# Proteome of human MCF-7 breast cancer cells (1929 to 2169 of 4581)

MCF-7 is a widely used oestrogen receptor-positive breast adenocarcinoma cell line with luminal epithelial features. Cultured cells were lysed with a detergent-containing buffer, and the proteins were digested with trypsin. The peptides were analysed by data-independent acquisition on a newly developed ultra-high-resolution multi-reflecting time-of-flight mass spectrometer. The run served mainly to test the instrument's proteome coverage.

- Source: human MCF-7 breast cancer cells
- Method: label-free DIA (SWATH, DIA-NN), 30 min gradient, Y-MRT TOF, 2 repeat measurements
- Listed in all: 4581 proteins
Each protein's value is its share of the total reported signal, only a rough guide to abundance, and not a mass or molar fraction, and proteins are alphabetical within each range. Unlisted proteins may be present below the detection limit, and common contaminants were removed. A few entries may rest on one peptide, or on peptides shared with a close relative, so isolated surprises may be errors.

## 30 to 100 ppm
ABCD3 (ATP-binding cassette sub-family D member 3); ABHD16A (Phosphatidylserine lipase ABHD16A); ACAD9 (Complex I assembly factor ACAD9, mitochondrial); ACBD3 (Golgi resident protein GCP60); AKT1S1 (Proline-rich AKT1 substrate 1); ALCAM (CD166 antigen); AMPD2 (AMP deaminase 2); ANKRD17 (Ankyrin repeat domain-containing protein 17); AP3D1 (AP-3 complex subunit delta-1); APIP (Methylthioribulose-1-phosphate dehydratase); APOO (MICOS complex subunit MIC26); ARFGAP2 (ADP-ribosylation factor GTPase-activating protein 2).
ARHGAP17 (Rho GTPase-activating protein 17); ATG3 (Ubiquitin-like-conjugating enzyme ATG3); ATG7 (Ubiquitin-like modifier-activating enzyme ATG7); ATXN10 (Ataxin-10); BABAM2 (BRISC and BRCA1-A complex member 2); BAG2 (BAG family molecular chaperone regulator 2); BPNT1 (3'(2'),5'-bisphosphate nucleotidase 1); BRD4 (Bromodomain-containing protein 4); BRIX1 (Ribosome biogenesis protein BRX1 homolog); BROX (BRO1 domain-containing protein BROX); BUD31 (Protein BUD31 homolog); CCAR1 (Cell division cycle and apoptosis regulator protein 1).
CCDC47 (PAT complex subunit CCDC47); CCDC51 (Mitochondrial potassium channel); CCDC6 (Coiled-coil domain-containing protein 6); CDC42BPA (Serine/threonine-protein kinase MRCK alpha); CDH1 (Cadherin-1); CHCHD4 (Mitochondrial intermembrane space import and assembly protein 40); CLINT1 (Clathrin interactor 1); CLPP (ATP-dependent Clp protease proteolytic subunit, mitochondrial); CNN2 (Calponin-2); COG5 (Conserved oligomeric Golgi complex subunit 5); COPS5 (COP9 signalosome complex subunit 5); COQ6 (Ubiquinone biosynthesis monooxygenase COQ6, mitochondrial).
COX20 (Cytochrome c oxidase assembly protein COX20, mitochondrial); CPSF1 (Cleavage and polyadenylation specificity factor subunit 1); CRNKL1 (Crooked neck-like protein 1); CSTF1 (Cleavage stimulation factor subunit 1); CTBP1 (C-terminal-binding protein 1); CTNNBL1 (Beta-catenin-like protein 1); CUL4B (Cullin-4B); DBR1 (Lariat debranching enzyme); DDX20 (Probable ATP-dependent RNA helicase DDX20); DDX50 (ATP-dependent RNA helicase DDX50); DHRS1 (Dehydrogenase/reductase SDR family member 1); DHX16 (Pre-mRNA-splicing factor ATP-dependent RNA helicase DHX16).
DHX30 (ATP-dependent RNA helicase DHX30); DIS3 (Exosome complex exonuclease RRP44); DLG1 (Disks large homolog 1); DNAJC11 (DnaJ homolog subfamily C member 11); DPM3 (Dolichol-phosphate mannosyltransferase subunit 3); DYNC1I2 (Cytoplasmic dynein 1 intermediate chain 2); EEA1 (Early endosome antigen 1); EIF2B1 (Translation initiation factor eIF2B subunit alpha); EIF2B5 (Translation initiation factor eIF2B subunit epsilon); EMC2 (ER membrane protein complex subunit 2); EMC7 (Endoplasmic reticulum membrane protein complex subunit 7); ERAL1 (GTPase Era, mitochondrial).
ERLIN1 (Erlin-1); ERMP1 (Endoplasmic reticulum metallopeptidase 1); ETHE1 (Persulfide dioxygenase ETHE1, mitochondrial); EXOC3 (Exocyst complex component 3); EXOC4 (Exocyst complex component 4); EXOSC10 (Exosome complex component 10); EXOSC5 (Exosome complex component RRP46); EXOSC9 (Exosome complex component RRP45); FAM83H (Protein FAM83H); FAM98A (Protein FAM98A); FAR1 (Fatty acyl-CoA reductase 1); FARS2 (Phenylalanine--tRNA ligase, mitochondrial).
FECH (Ferrochelatase, mitochondrial); FKBP8 (Peptidyl-prolyl cis-trans isomerase FKBP8); GAA (Lysosomal alpha-glucosidase); GEMIN4 (Gem-associated protein 4); GIPC1 (PDZ domain-containing protein GIPC1); GLMN (Glomulin); GPAA1 (GPI-anchor transamidase component GPAA1); GRB2 (Growth factor receptor-bound protein 2); GRK2 (Beta-adrenergic receptor kinase 1); GSTZ1 (Maleylacetoacetate isomerase); GTF3C1 (General transcription factor 3C polypeptide 1); GTF3C5 (General transcription factor 3C polypeptide 5).
HEBP1 (Heme-binding protein 1); HGH1 (Protein HGH1 homolog); HIBCH (3-hydroxyisobutyryl-CoA hydrolase, mitochondrial); HIKESHI (Protein Hikeshi); HMBS (Porphobilinogen deaminase); HMGCS1 (Hydroxymethylglutaryl-CoA synthase, cytoplasmic); HPCAL1 (Hippocalcin-like protein 1); HSDL2 (Hydroxysteroid dehydrogenase-like protein 2); HTRA2 (Serine protease HTRA2, mitochondrial); ILK (Scaffold protein ILK); IREB2 (Iron-responsive element-binding protein 2); IRS1 (Insulin receptor substrate 1).
ITPR2/ITPR1 (Inositol 1,4,5-trisphosphate-gated calcium channel ITPR2); JAGN1 (Protein jagunal homolog 1); KTN1 (Kinectin); L1RE1 (LINE-1 retrotransposable element ORF1 protein); L2HGDH (L-2-hydroxyglutarate dehydrogenase, mitochondrial); LAD1 (Ladinin-1); LAMTOR1 (Ragulator complex protein LAMTOR1); LAMTOR3 (Ragulator complex protein LAMTOR3); LARS2 (Leucine--tRNA ligase, mitochondrial); LRRC40 (Leucine-rich repeat-containing protein 40); LRWD1 (Leucine-rich repeat and WD repeat-containing protein 1); LSM1 (U6 snRNA-associated Sm-like protein LSm1).
LSM12 (Protein LSM12); LYRM7 (Complex III assembly factor LYRM7); LZIC (Protein LZIC); MAGED2 (Melanoma-associated antigen D2); MAGT1 (Dolichyl-diphosphooligosaccharide--protein glycosyltransferase subunit MAGT1); MAPRE1 (Microtubule-associated protein RP/EB family member 1); MAPT (Microtubule-associated protein tau); MESD (LRP chaperone MESD); MORC2 (ATPase MORC2); MOV10 (Helicase MOV-10); MRE11 (Double-strand break repair protein MRE11); MRPL1 (Large ribosomal subunit protein uL1m).
MRPL2 (Large ribosomal subunit protein uL2m); MRPL44 (Large ribosomal subunit protein mL44); MRPL54 (Large ribosomal subunit protein mL54); MRPS17 (Small ribosomal subunit protein uS17m); MRPS31 (Small ribosomal subunit protein mS31); MTA1 (Metastasis-associated protein MTA1); MVD (Diphosphomevalonate decarboxylase); MYADM (Myeloid-associated differentiation marker); MYEF2 (Myelin expression factor 2); MZB1 (Marginal zone B- and B1-cell-specific protein); NABP2 (SOSS complex subunit B1); NACC1 (Nucleus accumbens-associated protein 1).
NAGK (N-acetyl-D-glucosamine kinase); NCAM2 (Neural cell adhesion molecule 2); NCBP2AS2 (Protein NCBP2AS2); NDUFA12 (NADH dehydrogenase [ubiquinone] 1 alpha subcomplex subunit 12); NDUFAF2 (NADH dehydrogenase [ubiquinone] 1 alpha subcomplex assembly factor 2); NFATC2IP (NFATC2-interacting protein); NFS1 (Cysteine desulfurase); NFU1 (NFU1 iron-sulfur cluster scaffold homolog, mitochondrial); NFYB (Nuclear transcription factor Y subunit beta); NMRAL1 (NmrA-like family domain-containing protein 1); NOP14 (Nucleolar protein 14); NSUN5 (28S rRNA (cytosine-C(5))-methyltransferase).
NUP205 (Nuclear pore complex protein Nup205); NUP54 (Nucleoporin p54); OGT (UDP-N-acetylglucosamine--peptide N-acetylglucosaminyltransferase 110 kDa subunit); OSBPL8 (Oxysterol-binding protein-related protein 8); PAAF1 (Proteasomal ATPase-associated factor 1); PACSIN3 (Protein kinase C and casein kinase substrate in neurons protein 3); PAM16 (Mitochondrial import inner membrane translocase subunit TIM16); PAXX (Protein PAXX); PCM1 (Pericentriolar material 1 protein); PEF1 (Peflin); PHAX (Phosphorylated adapter RNA export protein); PHF6 (PHD finger protein 6).
PITPNB (Phosphatidylinositol transfer protein beta isoform); PLOD3 (Multifunctional procollagen lysine hydroxylase and glycosyltransferase LH3); PMVK (Phosphomevalonate kinase); PNO1 (RNA-binding protein PNO1); POLR1G (DNA-directed RNA polymerase I subunit RPA34); POLR2B (DNA-directed RNA polymerase II subunit RPB2); PPFIA3 (Liprin-alpha-3); PPP1CC (Serine/threonine-protein phosphatase PP1-gamma catalytic subunit); PPP2R5E (Serine/threonine-protein phosphatase 2A 56 kDa regulatory subunit epsilon isoform); PPP4R3A (Serine/threonine-protein phosphatase 4 regulatory subunit 3A); PPP5C (Serine/threonine-protein phosphatase 5); PPT1 (Palmitoyl-protein thioesterase 1).
PRCP (Lysosomal Pro-X carboxypeptidase); PREB (Guanine nucleotide-exchange factor SEC12); PRKRA (Interferon-inducible double-stranded RNA-dependent protein kinase activator A); PRRC2C (Protein PRRC2C); PTBP3 (Polypyrimidine tract-binding protein 3); PTPN11 (Tyrosine-protein phosphatase non-receptor type 11); PYCR2 (Pyrroline-5-carboxylate reductase 2); RANBP3 (Ran-binding protein 3); RAP2C (Ras-related protein Rap-2c); RBM34 (RNA-binding protein 34); RDX (Radixin); RIDA (2-iminobutanoate/2-iminopropanoate deaminase).
RIOX1 (Ribosomal oxygenase 1); RPIA (Ribose-5-phosphate isomerase); RPRD1B (Regulation of nuclear pre-mRNA domain-containing protein 1B); RRP9 (U3 small nucleolar RNA-interacting protein 2); RSU1 (Ras suppressor protein 1); RTF2 (Replication termination factor 2); RUFY1 (RUN and FYVE domain-containing protein 1); SACM1L (Phosphatidylinositol-3-phosphatase SAC1); SCRN1 (Secernin-1); SEC61A1 (Protein transport protein Sec61 subunit alpha isoform 1); SEC63 (Translocation protein SEC63 homolog); SHPK (Sedoheptulokinase).
SLC27A4 (Long-chain fatty acid transport protein 4); SMARCD2 (SWI/SNF-related matrix-associated actin-dependent regulator of chromatin subfamily D member 2); SMCHD1 (Structural maintenance of chromosomes flexible hinge domain-containing protein 1); SNRNP27 (U4/U6.U5 small nuclear ribonucleoprotein 27 kDa protein); SNX3 (Sorting nexin-3); SNX5 (Sorting nexin-5); SOD2 (Superoxide dismutase [Mn], mitochondrial); SUGT1 (Protein SGT1 homolog); SUN2 (SUN domain-containing protein 2); TACO1 (Translational activator of cytochrome c oxidase 1); TACSTD2 (Tumor-associated calcium signal transducer 2); TEX10 (Testis-expressed protein 10).
THNSL1 (Threonine synthase-like 1); THOC5 (THO complex subunit 5); THOC6 (THO complex subunit 6); THOC7 (THO complex subunit 7); TMA16 (Translation machinery-associated protein 16); TMED1 (Transmembrane emp24 domain-containing protein 1); TMED5 (Transmembrane emp24 domain-containing protein 5); TMEM126A (Transmembrane protein 126A); TMT1A (Thiol S-methyltransferase TMT1A); TRAPPC3 (Trafficking protein particle complex subunit 3); TRAPPC8 (Trafficking protein particle complex subunit 8); TRIM3 (Tripartite motif-containing protein 3).
TSNAX (Translin-associated protein X); TUBA3C/TUBA3D/TUBA3E/… (Tubulin alpha-3C chain); TYMS (Thymidylate synthase); UAP1L1 (UDP-N-acetylhexosamine pyrophosphorylase-like protein 1); UBE4A (Ubiquitin conjugation factor E4 A); UBXN1 (UBX domain-containing protein 1); UCHL3 (Ubiquitin carboxyl-terminal hydrolase isozyme L3); UQCR10 (Cytochrome b-c1 complex subunit 9); USF2 (Upstream stimulatory factor 2); UTP14A (U3 small nucleolar RNA-associated protein 14 homolog A); UTP15 (U3 small nucleolar RNA-associated protein 15 homolog); UTP18 (U3 small nucleolar RNA-associated protein 18 homolog).
VKORC1L1 (Vitamin K epoxide reductase complex subunit 1-like protein 1); VPS45 (Vacuolar protein sorting-associated protein 45); VPS4A (Vacuolar protein sorting-associated protein 4A); VTA1 (Vacuolar protein sorting-associated protein VTA1 homolog); WDR75 (WD repeat-containing protein 75); WDR82 (WD repeat-containing protein 82); WNK1 (Serine/threonine-protein kinase WNK1); XPNPEP1 (Xaa-Pro aminopeptidase 1); YARS2 (Tyrosine--tRNA ligase, mitochondrial); YBX3 (Y-box-binding protein 3); YY2/YY1/ZFP42 (Transcription factor YY2); ZC3H15 (Zinc finger CCCH domain-containing protein 15).
ZNRD2 (Protein ZNRD2).